**WD repeat-containing protein 93 (WDR93), Homo sapiens**

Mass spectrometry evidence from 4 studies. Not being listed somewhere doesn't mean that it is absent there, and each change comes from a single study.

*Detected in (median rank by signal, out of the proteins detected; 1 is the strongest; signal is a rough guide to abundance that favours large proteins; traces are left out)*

* sperm — #3300 of 6800 (2 studies, 3200 to 3400)

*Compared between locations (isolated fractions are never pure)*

* laser-microdissected epithelial cells from human fallopian tube lesions and high-grade serous carcinoma; FOXJ1-positive vs FOXJ1-negative epithelium: 2.1× higher (n=25)

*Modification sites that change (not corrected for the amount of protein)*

* S676 phosphorylation (Q6P2C0): differentiated human SGBS adipocytes at day 12; 2 µM rosiglitazone vs solvent control: 3.5× higher (n=4)